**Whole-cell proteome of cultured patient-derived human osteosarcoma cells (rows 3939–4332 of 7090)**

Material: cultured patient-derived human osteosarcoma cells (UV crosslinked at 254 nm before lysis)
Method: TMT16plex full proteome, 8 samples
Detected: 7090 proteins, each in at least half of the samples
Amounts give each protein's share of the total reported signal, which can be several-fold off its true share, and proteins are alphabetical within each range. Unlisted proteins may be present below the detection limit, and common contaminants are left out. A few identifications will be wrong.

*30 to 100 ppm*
ABCB6 ATP-binding cassette sub-family B member 6, mitochondrial [H7BXK9]
ABCC4 ATP-binding cassette sub-family C member 4 [O15439]
ABHD10 Palmitoyl-protein thioesterase ABHD10, mitochondrial [Q9NUJ1]
ABHD11 sn-1-specific diacylglycerol lipase ABHD11 [Q8NFV4]
ABL1 Tyrosine-protein kinase ABL1 [P00519]
ACAA1 3-ketoacyl-CoA thiolase, peroxisomal [C9JDE9]
ACOT1 Acyl-coenzyme A thioesterase 1 [Q86TX2]
ACSS2 Acetyl-coenzyme A synthetase, cytoplasmic [Q9NR19]
ACTR8 Actin-related protein 8 [H0Y849]
ADAMTS1 A disintegrin and metalloproteinase with thrombospondin motifs 1 [Q9UHI8]
AFF4 AF4/FMR2 family member 4 [Q9UHB7]
AGPAT5 1-acyl-sn-glycerol-3-phosphate acyltransferase epsilon [Q9NUQ2]
AK5 Adenylate kinase isoenzyme 5 [Q9Y6K8]
AKR1C3 Aldo-keto reductase family 1 member C3 [A0A0A0MSS8]
AKT1S1 Proline-rich AKT1 substrate 1 [Q96B36]
ALG1 Chitobiosyldiphosphodolichol beta-mannosyltransferase [Q9BT22]
ALG3 Dol-P-Man:Man(5)GlcNAc(2)-PP-Dol alpha-1,3-mannosyltransferase [C9J7S5]
ALG8 Dolichyl pyrophosphate Glc1Man9GlcNAc2 alpha-1,3-glucosyltransferase [Q9BVK2]
ANAPC10 Anaphase-promoting complex subunit 10 [Q9UM13]
APBB1IP Amyloid beta A4 precursor protein-binding family B member 1-interacting protein [Q7Z5R6]
APBB2 Amyloid beta precursor protein binding family B member 2 [Q92870]
APOO MICOS complex subunit [H7C1U8]
ARF5 ADP-ribosylation factor 5 [P84085]
ARHGAP11A Rho GTPase-activating protein 11A [Q6P4F7]
ARIH2 E3 ubiquitin-protein ligase ARIH2 [O95376]
ARL14EP ARL14 effector protein [Q8N8R7]
ARL6IP6 ADP-ribosylation factor-like protein 6-interacting protein 6 [Q8N6S5]
ARRB2 Beta-arrestin-2 [P32121]
ATF7IP Activating transcription factor 7-interacting protein 1 [Q6VMQ6]
ATM Serine-protein kinase ATM [Q13315]
ATP5J2-PTCD1 Protein ATP5J2-PTCD1 [G3V325]
ATRN Attractin [O75882]
AURKA Aurora kinase A [O14965]
B2M Beta-2-microglobulin [F5H6I0]
B4GAT1 Beta-1,4-glucuronyltransferase 1 [O43505]
BASP1 Brain acid soluble protein 1 [P80723]
BCAP29 B-cell receptor-associated protein 29 [C9JTE9]
BET1 BET1 homolog [H7C1N3]
BICC1 Protein bicaudal C homolog 1 [Q9H694]
BLTP3B Bridge-like lipid transfer protein family member 3B [A0JNW5]
BMP2K BMP-2-inducible protein kinase [Q9NSY1]
C1D Nuclear nucleic acid-binding protein C1D [J3KPZ4]
C2orf49 Ashwin [C9J4K0]
C5orf24 UPF0461 protein C5orf24 [Q7Z6I8]
CANT1 Soluble calcium-activated nucleotidase 1 [Q8WVQ1]
CARHSP1 Calcium-regulated heat-stable protein 1 [Q9Y2V2]
CASKIN2 Caskin-2 [Q8WXE0]
CASP4 Caspase [A0A087WZP8]
CCDC59 Thyroid transcription factor 1-associated protein 26 [Q9P031]
CCDC91 Coiled-coil domain-containing protein 91 [Q7Z6B0]
CCNA2 Cyclin-A2 [P20248]
CCNH Cyclin-H [P51946]
CCS Copper chaperone for superoxide dismutase [J3KNF4]
CD59 CD59 glycoprotein [E9PNW4]
CDC123 Translation initiation factor eIF2 assembly protein [O75794]
CDC42EP4 Cdc42 effector protein 4 [Q9H3Q1]
CDK17 Cyclin-dependent kinase 17 [Q00537]
CDK5RAP2 CDK5 regulatory subunit-associated protein 2 [Q96SN8]
CDR2 Cerebellar degeneration-related protein 2 [Q01850]
CEP128 Centrosomal protein of 128 kDa [H0YJE3]
CEP85 Centrosomal protein of 85 kDa [Q6P2H3]
CERS2 Ceramide synthase 2 [Q96G23]
CERS6 Ceramide synthase 6 [Q6ZMG9]
CES1 Liver carboxylesterase 1 [P23141]
CFAP20 Cilia- and flagella-associated protein 20 [Q9Y6A4]
CHAF1A Chromatin assembly factor 1 subunit A [Q13111]
CHEK1 Serine/threonine-protein kinase Chk1 [E7EPP6]
CIC Protein capicua homolog [I3L2J0]
CLCN7 H(+)/Cl(-) exchange transporter 7 [P51798]
CNRIP1 CB1 cannabinoid receptor-interacting protein 1 [Q96F85]
COLGALT2 Procollagen galactosyltransferase 2 [Q5SXQ3]
COPS8 COP9 signalosome complex subunit 8 [E9PGT6]
CPPED1 Serine/threonine-protein phosphatase CPPED1 [Q9BRF8]
CST3 Cystatin-C [P01034]
CSTB Cystatin-B [P04080]
CSTF2T Cleavage stimulation factor subunit 2 tau variant [Q9H0L4]
CTHRC1 Collagen triple helix repeat-containing protein 1 [Q96CG8]
CWF19L2 CWF19-like protein 2 [Q2TBE0]
D2HGDH D-2-hydroxyglutarate dehydrogenase, mitochondrial [Q8N465]
DAGLB Sn1-specific diacylglycerol lipase beta [E7ET49]
DBI Acyl-CoA-binding protein [A0A0A0MTI5]
DCPS m7GpppX diphosphatase [Q96C86]
DCTN6 Dynactin subunit 6 [O00399]
DDHD1 Phospholipase DDHD1 [Q8NEL9]
DDTL D-dopachrome decarboxylase-like protein [A6NHG4]
DENND10 DENN domain-containing protein 10 [Q8TCE6]
DENND1A DENN domain-containing protein 1A [A0A0A0MS49]
DHX35 Probable ATP-dependent RNA helicase DHX35 [Q5THR1]
DHX40 Probable ATP-dependent RNA helicase DHX40 [Q8IX18]
DNPEP Aspartyl aminopeptidase [E7ETB3]
DNTTIP1 Deoxynucleotidyltransferase terminal-interacting protein 1 [H7C1M5]
DSC2 Desmocollin-2 [Q02487]
DSG2 Desmoglein-2 [Q14126]
DTX3L E3 ubiquitin-protein ligase DTX3L [Q8TDB6]
DUSP23 Dual specificity protein phosphatase 23 [Q9BVJ7]
EBP 3-beta-hydroxysteroid-Delta(8),Delta(7)-isomerase [C9J719]
EGLN1 Egl nine homolog 1 [Q9GZT9]
EIF1AD Probable RNA-binding protein EIF1AD [E9PLI6]
EIF4ENIF1 Eukaryotic translation initiation factor 4E transporter [B1AKL4]
EML2 Echinoderm microtubule-associated protein-like 2 [O95834]
ENPP4 Bis(5'-adenosyl)-triphosphatase ENPP4 [Q9Y6X5]
EOGT EGF domain-specific O-linked N-acetylglucosamine transferase [Q5NDL2]
EPN2 Epsin-2 [E9PBC1]
EPPK1 Epiplakin [A0A075B730]
ERG28 Ergosterol biosynthetic protein 28 homolog [Q9UKR5]
ERI1 3'-5' exoribonuclease 1 [Q8IV48]
ESS2 Splicing factor ESS-2 homolog [Q96DF8]
EXOSC4 Exosome complex component RRP41 [Q9NPD3]
EZH2 Histone-lysine N-methyltransferase EZH2 [Q15910]
F13A1 Coagulation factor XIII A chain [P00488]
F8A1 40-kDa huntingtin-associated protein [P23610]
FAM32A Protein FAM32A [K7EIY1]
FAM65A Protein FAM65A [A0A0A0MTL6]
FAM83D Chromosome 20 open reading frame 129 [A0A087WXK8]
FAM83G Protein FAM83G [A6ND36]
FARP2 FERM, RhoGEF and pleckstrin domain-containing protein 2 [H7C3M7]
FASTKD5 FAST kinase domain-containing protein 5, mitochondrial [Q7L8L6]
FBLN1 Fibulin-1 [P23142]
FBXO30 F-box only protein 30 [Q8TB52]
FBXO9 F-box only protein 9 [Q9UK97]
FN3KRP Ketosamine-3-kinase [Q9HA64]
FTH1 Ferritin heavy chain [P02794]
FTSJ1 tRNA (cytidine(32)/guanosine(34)-2'-O)-methyltransferase [Q9UET6]
G3V3Y1 15-oxoprostaglandin 13-reductase
GCFC2 Intron Large complex component GCFC2 [P16383]
GINS1 DNA replication complex GINS protein PSF1 [Q14691]
GK Glycerol kinase [P32189]
GORAB RAB6-interacting golgin [Q5T7V8]
GPATCH11 G patch domain-containing protein 11 [Q8N954]
GSK3A Glycogen synthase kinase-3 alpha [P49840]
GSTM5 Glutathione S-transferase Mu 5 [P46439]
GTPBP6 Putative GTP-binding protein 6 [O43824]
H1-0 Histone H1.0 [P07305]
H2BC1 Histone H2B type 1-A [Q96A08]
HAGH Hydroxyacylglutathione hydrolase, mitochondrial [H3BPK3]
HAUS1 HAUS augmin-like complex subunit 1 [Q96CS2]
HAUS4 HAUS augmin-like complex subunit 4 [Q9H6D7]
HAUS6 HAUS augmin-like complex subunit 6 [Q7Z4H7]
HDHD2 Haloacid dehalogenase-like hydrolase domain-containing protein 2 [K7EQD2]
HMG20A High mobility group protein 20A [H0YKL0]
HMGCR 3-hydroxy-3-methylglutaryl-coenzyme A reductase [P04035]
HNMT Histamine N-methyltransferase [P50135]
HTRA2 Serine protease HTRA2, mitochondrial [O43464]
ICT1 Peptidyl-tRNA hydrolase ICT1, mitochondrial [J3KS15]
IFIT3 Interferon-induced protein with tetratricopeptide repeats 3 [O14879]
IGFBP7 Insulin-like growth factor-binding protein 7 [Q16270]
IMP3 U3 small nucleolar ribonucleoprotein protein IMP3 [Q9NV31]
INPP5B Type II inositol 1,4,5-trisphosphate 5-phosphatase [P32019]
INTS10 Integrator complex subunit 10 [Q9NVR2]
INTS5 Integrator complex subunit 5 [Q6P9B9]
IPO13 Importin-13 [O94829]
IRAK1 Interleukin-1 receptor-associated kinase 1 [D3YTB5]
IRGQ Immunity-related GTPase family Q protein [Q8WZA9]
JMJD1C Probable JmjC domain-containing histone demethylation protein 2C [Q15652]
KATNA1 Katanin p60 ATPase-containing subunit A1 [O75449]
KCTD15 BTB/POZ domain-containing protein KCTD15 [Q96SI1]
KDM1B Lysine-specific histone demethylase 1B [H0Y6H0]
KDM2A Lysine-specific demethylase 2A [I3VM54]
KDM5C Lysine-specific demethylase 5C [P41229]
L1RE1 LINE-1 retrotransposable element ORF1 protein [Q9UN81]
LAMB2 Laminin subunit beta-2 [P55268]
LIN54 Protein lin-54 homolog [Q6MZP7]
LIPA Lysosomal acid lipase/cholesteryl ester hydrolase [A0A0A0MT32]
LPCAT1 Lysophosphatidylcholine acyltransferase 1 [Q8NF37]
LRRC8C Volume-regulated anion channel subunit LRRC8C [Q8TDW0]
LTV1 Protein LTV1 homolog [Q96GA3]
LZIC Protein LZIC [Q8WZA0]
LZTS1 Leucine zipper putative tumor suppressor 1 [Q9Y250]
MACROD1 ADP-ribose glycohydrolase MACROD1 [Q9BQ69]
MAN1A1 Mannosyl-oligosaccharide 1,2-alpha-mannosidase IA [P33908]
MAN1A2 Mannosyl-oligosaccharide 1,2-alpha-mannosidase IB [O60476]
MAP2K4 Dual specificity mitogen-activated protein kinase kinase 4 [P45985]
MAPK9 Mitogen-activated protein kinase 9 [P45984]
MAPRE3 Microtubule-associated protein RP/EB family member 3 [C9JB30]
MARK3 MAP/microtubule affinity-regulating kinase 3 [A0A0A0MSZ1]
MB21D2 Nucleotidyltransferase MB21D2 [Q8IYB1]
MBD1 Methyl-CpG-binding domain protein 1 [A0A0A0MS90]
MBOAT2 Membrane-bound glycerophospholipid O-acyltransferase 2 [Q6ZWT7]
MBOAT7 Membrane-bound acylglycerophosphatidylinositol O-acyltransferase MBOAT7 [Q96N66]
MCRS1 Microspherule protein 1 [Q96EZ8]
MED6 Mediator of RNA polymerase II transcription subunit 6 [A0A087WYL7]
MEF2D Myocyte-specific enhancer factor 2D [Q14814]
MELTF Melanotransferrin [P08582]
METTL8 Methyltransferase-like protein 8 [B3KW44]
MFF Mitochondrial fission factor [Q9GZY8]
MFSD10 Major facilitator superfamily domain-containing protein 10 [Q14728]
MGMT Methylated-DNA--protein-cysteine methyltransferase [P16455]
MICAL1 [F-actin]-monooxygenase MICAL1 [Q8TDZ2]
MIF Macrophage migration inhibitory factor [P14174]
MMP2 72 kDa type IV collagenase [P08253]
MOB3A MOB kinase activator 3A [Q96BX8]
MRPS10 Small ribosomal subunit protein uS10m [P82664]
MRPS11 Small ribosomal subunit protein uS11m [P82912]
MRPS12 Small ribosomal subunit protein uS12m [O15235]
MRPS25 Small ribosomal subunit protein mS25 [P82663]
MRPS33 28S ribosomal protein S33, mitochondrial [C9JBY7]
MT-CO2 Cytochrome c oxidase subunit 2 [P00403]
MTO1 5-taurinomethyluridine-[tRNA] synthase subunit MTO1, mitochondrial [Q9Y2Z2]
MTRR Methionine synthase reductase [Q9UBK8]
MTSS1L MTSS1-like protein [A0A087WXN9]
NAA20 N-acetyltransferase 5 (ARD1 homolog, S. cerevisiae), isoform CRA_a [A8MZB2]
NAA30 N-alpha-acetyltransferase 30 [Q147X3]
NAB2 NGFI-A-binding protein 2 [Q15742]
NAF1 H/ACA ribonucleoprotein complex non-core subunit NAF1 [Q96HR8]
NANP N-acylneuraminate-9-phosphatase [Q8TBE9]
NARS2 Asparaginyl-tRNA synthetase [Q96I59]
NAXE NAD(P)H-hydrate epimerase [Q8NCW5]
NCBP2 Nuclear cap-binding protein subunit 2 [P52298]
NDUFA3 NADH dehydrogenase [ubiquinone] 1 alpha subcomplex subunit 3 [O95167]
NDUFA8 NADH dehydrogenase [ubiquinone] 1 alpha subcomplex subunit 8 [P51970]
NDUFS8 NADH dehydrogenase [ubiquinone] iron-sulfur protein 8, mitochondrial [E9PPW7]
NEGR1 Neuronal growth regulator 1 [F6X2W2]
NEK6 Serine/threonine-protein kinase Nek6 [Q9HC98]
NEPRO Nucleolus and neural progenitor protein [Q6NW34]
NME3 Nucleoside diphosphate kinase 3 [Q13232]
NPC2 Epididymal secretory protein E1 [E7EMS2]
NR3C1 Glucocorticoid receptor [P04150]
NSMAF Protein FAN [Q92636]
NUBP1 Cytosolic Fe-S cluster assembly factor NUBP1 [P53384]
NUDCD2 NudC domain-containing protein 2 [Q8WVJ2]
NUDT10 Diphosphoinositol polyphosphate phosphohydrolase 3-alpha [Q8NFP7]
NUDT2 Bis(5'-nucleosyl)-tetraphosphatase [asymmetrical] [P50583]
NUDT4 Diphosphoinositol polyphosphate phosphohydrolase 2 [Q9NZJ9]
NUMBL Numb-like protein [A0A0C4DGH3]
NUP62 Nuclear pore glycoprotein p62 [P37198]
ODR4 Protein odr-4 homolog [Q5SWX8]
ORC6 Origin recognition complex subunit 6 [Q9Y5N6]
OXNAD1 Oxidoreductase NAD-binding domain-containing protein 1 [C9JLB7]
PACSIN3 Protein kinase C and casein kinase substrate in neurons protein 3 [A0A0C4DGG1]
PAPD5 Non-canonical poly(A) RNA polymerase PAPD5 [H3BQM0]
PARP9 Protein mono-ADP-ribosyltransferase PARP9 [Q8IXQ6]
PDCL Phosducin-like protein [Q13371]
PDK1 [Pyruvate dehydrogenase (acetyl-transferring)] kinase isozyme 1, mitochondrial [Q15118]
PDLIM2 PDZ and LIM domain protein 2 [A0A087WVI1]
PDSS2 All trans-polyprenyl-diphosphate synthase PDSS2 [Q86YH6]
PEF1 Peflin [Q9UBV8]
PEX19 Peroxisomal biogenesis factor 19 [P40855]
PEX5 Peroxisomal targeting signal 1 receptor [B4E0T2]
PGGT1B Geranylgeranyl transferase type-1 subunit beta [P53609]
PHF10 PHD finger protein 10 [Q8WUB8]
PHF20L1 PHD finger protein 20-like protein 1 [A0A0A0MQS0]
PHRF1 PHD and RING finger domain-containing protein 1 [A0A0J9YWD5]
PIGU GPI-anchor transamidase component PIGU [Q9H490]
PIK3CA Phosphatidylinositol 4,5-bisphosphate 3-kinase catalytic subunit alpha isoform [P42336]
PIR Pirin [O00625]
PLCB1 Phosphoinositide phospholipase C [A0A087WT80]
PLEKHF2 Pleckstrin homology domain-containing family F member 2 [Q9H8W4]
PLEKHM2 Pleckstrin homology domain-containing family M member 2 [Q8IWE5]
PM20D2 Xaa-Arg dipeptidase [Q8IYS1]
POLR1D DNA-directed RNA polymerases I and III subunit RPAC2 [A0A0R4J2F3]
POLR2E DNA-directed RNA polymerases I, II, and III subunit RPABC1 [P19388]
POLRMT DNA-directed RNA polymerase, mitochondrial [O00411]
POU3F4 POU domain, class 3, transcription factor 4 [P49335]
PPP2R5E Serine/threonine-protein phosphatase 2A 56 kDa regulatory subunit epsilon isoform [Q16537]
PPT2 HCG1999928, isoform CRA_a [A0A024RCQ8]
PRDM2 PR domain zinc finger protein 2 [Q13029]
PRKAB1 5'-AMP-activated protein kinase subunit beta-1 [Q9Y478]
PRKAB2 5'-AMP-activated protein kinase subunit beta-2 [O43741]
PRR11 Proline-rich protein 11 [Q96HE9]
PTRH2 Peptidyl-tRNA hydrolase 2, mitochondrial [J3KQ48]
PUM2 Pumilio homolog 2 [Q8TB72]
PUS7L Pseudouridylate synthase PUS7L [Q9H0K6]
PYCARD Apoptosis-associated speck-like protein containing a CARD [Q9ULZ3]
PYCRL Pyrroline-5-carboxylate reductase [A0A0A0MQS1]
RAB22A Ras-related protein Rab-22A [Q9UL26]
RAB4A Ras-related protein Rab-4A [P20338]
RAB4B Ras-related protein Rab-4B [P61018]
RAB5A Ras-related protein Rab-5A [P20339]
RABEPK Rab9 effector protein with kelch motifs [Q7Z6M1]
RABL2A Rab-like protein 2A [Q9UBK7]
RAD17 Cell cycle checkpoint protein RAD17 [A0A0G2JPT5]
RAD23A UV excision repair protein RAD23 homolog A [P54725]
RANBP6 Ran-binding protein 6 [O60518]
RAP1A Ras-related protein Rap-1A [P62834]
RBFOX2 RNA binding protein fox-1 homolog 2 [O43251]
RBIS Ribosomal biogenesis factor [Q8N0T1]
RBM15B Putative RNA-binding protein 15B [Q8NDT2]
RBM33 RNA-binding protein 33 [H0Y3K4]
RCOR2 REST corepressor 2 [Q8IZ40]
REEP4 Receptor expression-enhancing protein 4 [Q9H6H4]
RER1 Protein RER1 [O15258]
RGS10 Regulator of G-protein signaling 10 [O43665]
RHOT2 Mitochondrial Rho GTPase 2 [Q8IXI1]
RING1 E3 ubiquitin-protein ligase RING1 [Q06587]
RIPK2 Receptor-interacting serine/threonine-protein kinase 2 [O43353]
RPL36A 60S ribosomal protein L36a [J3KQN4]
RPP30 Ribonuclease P protein subunit p30 [P78346]
RPS10 Small ribosomal subunit protein eS10 [P46783]
RPS6KB1 Ribosomal protein S6 kinase beta-1 [P23443]
SAMD4A Protein Smaug homolog 1 [Q9UPU9]
SARS2 Serine--tRNA ligase, mitochondrial [M0QWZ7]
SCAF1 Splicing factor, arginine/serine-rich 19 [Q9H7N4]
SCFD2 Sec1 family domain-containing protein 2 [Q8WU76]
SCRN2 Secernin-2 [J3QL71]
SDC2 Syndecan-2 [E5RHU3]
SDF2L1 Stromal cell-derived factor 2-like protein 1 [Q9HCN8]
SEC11A Signal peptidase complex catalytic subunit SEC11 [H0YNG3]
SEC11C Signal peptidase complex catalytic subunit SEC11 [B4DI03]
SEMA7A Semaphorin-7A [O75326]
SENP3 Sentrin-specific protease 3 [Q9H4L4]
SEPT6 Septin 6, isoform CRA_b [B1AMS2]
SEPT8 Septin-8 [A0A087X142]
SETX Probable helicase senataxin [Q7Z333]
SH3BP1 SH3 domain-binding protein 1 [Q9Y3L3]
SIGMAR1 Sigma non-opioid intracellular receptor 1 [Q99720]
SLBP Histone RNA hairpin-binding protein [E7EUV9]
SLC25A17 Peroxisomal membrane protein PMP34 [O43808]
SLC25A46 Mitochondrial outer membrane protein SLC25A46 [Q96AG3]
SLC44A1 Choline transporter-like protein 1 [Q8WWI5]
SLC5A6 Sodium-dependent multivitamin transporter [Q9Y289]
SMAD3 Mothers against decapentaplegic homolog 3 [P84022]
SMAP2 Stromal membrane-associated protein 2 [A0A087WV97]
SMARCD1 SWI/SNF-related matrix-associated actin-dependent regulator of chromatin subfamily D member 1 [Q96GM5]
SNAP29 Synaptosomal-associated protein 29 [O95721]
SNAPIN SNARE-associated protein Snapin [O95295]
SNRPD1 Small nuclear ribonucleoprotein Sm D1 [P62314]
SNX30 Sorting nexin-30 [Q5VWJ9]
SPAG7 Sperm-associated antigen 7 [I3L0X5]
SPCS1 Signal peptidase complex subunit 1 [Q9Y6A9]
SPICE1 Spindle and centriole-associated protein 1 [Q8N0Z3]
SPTBN2 Spectrin beta chain, non-erythrocytic 2 [O15020]
SPTY2D1 Protein SPT2 homolog [Q68D10]
SQSTM1 Sequestosome-1 [Q13501]
SRC Proto-oncogene tyrosine-protein kinase Src [P12931]
SRI Sorcin [C9J0K6]
ST7 Suppressor of tumorigenicity 7 protein [E7EPD9]
STARD7 StAR-related lipid transfer protein 7, mitochondrial [Q9NQZ5]
STAT5B Signal transducer and activator of transcription 5B [P51692]
STRN4 Striatin-4 [F5GYK2]
STX16 Syntaxin-16 [O14662]
STX7 Syntaxin-7 [O15400]
STXBP4 Syntaxin-binding protein 4 [E7EPP7]
SYNC Syncoilin [Q9H7C4]
SYNE3 Nesprin-3 [Q6ZMZ3]
SYNPO Synaptopodin [Q8N3V7]
TAF1C TATA box-binding protein-associated factor RNA polymerase I subunit C [Q15572]
TAF2 Transcription initiation factor TFIID subunit 2 [Q6P1X5]
TAMM41 Phosphatidate cytidylyltransferase, mitochondrial [Q96BW9]
TAOK2 Serine/threonine-protein kinase TAO2 [Q9UL54]
TBC1D2 TBC1 domain family member 2A [Q9BYX2]
TBP TATA-box-binding protein [P20226]
TENM2 Teneurin-2 [Q9NT68]
TFB1M Dimethyladenosine transferase 1, mitochondrial [Q8WVM0]
TGFB1I1 Transforming growth factor beta-1-induced transcript 1 protein [O43294]
TGFBR2 TGF-beta receptor type-2 [P37173]
TGS1 Trimethylguanosine synthase [Q96RS0]
THBS2 Thrombospondin-2 [P35442]
THNSL1 Threonine synthase-like 1 [Q8IYQ7]
TLK1 Serine/threonine-protein kinase tousled-like 1 [Q9UKI8]
TMEM165 Putative divalent cation/proton antiporter TMEM165 [Q9HC07]
TMEM192 Transmembrane protein 192 [Q8IY95]
TMEM237 Transmembrane protein 237 [Q96Q45]
TMEM9B Transmembrane protein 9B [Q9NQ34]
TP53BP2 Apoptosis-stimulating of p53 protein 2 [Q13625]
TRAF3IP2 E3 ubiquitin ligase TRAF3IP2 [O43734]
TRIM24 Transcription intermediary factor 1-alpha [A0A087X1V3]
TRIM26 Tripartite motif-containing protein 26 [Q12899]
TRIM27 Zinc finger protein RFP [P14373]
TRIM32 E3 ubiquitin-protein ligase TRIM32 [Q13049]
TRIM5 Tripartite motif-containing protein 5 [Q9C035]
TRMT2A tRNA (uracil-5-)-methyltransferase homolog A [F2Z2W7]
TRPV2 Transient receptor potential cation channel subfamily V member 2 [Q9Y5S1]
TTC19 Tetratricopeptide repeat protein 19, mitochondrial [Q6DKK2]
TXNL4A Thioredoxin-like protein 4A [P83876]
UBE2D3 Ubiquitin-conjugating enzyme E2 D3 [A0A087WY85]
UBL5 Ubiquitin-like protein 5 [Q9BZL1]
UBP1 Upstream-binding protein 1 [Q9NZI7]
UCHL3 Ubiquitin carboxyl-terminal hydrolase [A0A087WTB8]
USP11 Ubiquitin carboxyl-terminal hydrolase 11 [G5E9A6]
USP19 Ubiquitin carboxyl-terminal hydrolase 19 [O94966]
USP22 Ubiquitin carboxyl-terminal hydrolase 22 [Q9UPT9]
USP25 Ubiquitin carboxyl-terminal hydrolase 25 [Q9UHP3]
USP3 Ubiquitin carboxyl-terminal hydrolase 3 [H0YMI4]
UTP23 rRNA-processing protein UTP23 homolog [Q9BRU9]
VMA12 Vacuolar ATPase assembly protein VMA12 [Q8N511]
VMA21 Vacuolar ATPase assembly integral membrane protein VMA21 [Q3ZAQ7]
WDR7 WD repeat-containing protein 7 [A2RRE0]
WDR76 WD repeat-containing protein 76 [A0A0C4DFX7]
WDR89 WD repeat-containing protein 89 [Q96FK6]
XPO6 Exportin-6 [Q96QU8]
YAP1 Transcriptional coactivator YAP1 [P46937]
ZC3H8 Zinc finger CCCH domain-containing protein 8 [A0A0C4DGZ1]
ZC3HAV1L Zinc finger CCCH-type antiviral protein 1-like [Q96H79]
ZCCHC9 Zinc finger CCHC domain-containing protein 9 [Q8N567]
ZEB1 Zinc finger E-box-binding homeobox 1 [P37275]
ZFYVE19 Abscission/NoCut checkpoint regulator [H3BRF9]
ZMYM3 Zinc finger MYM-type protein 3 [A6NHB5]
ZNF148 Zinc finger protein 148 [Q9UQR1]
ZNF24 Zinc finger protein 24 [P17028]
ZNF318 Zinc finger protein 318 [Q5VUA4]
ZNF330 Zinc finger protein 330 [Q9Y3S2]
ZNF687 Zinc finger protein 687 [Q8N1G0]
ZNF706 Zinc finger protein 706 [Q9Y5V0]
ZNF787 Zinc finger protein 787 [Q6DD87]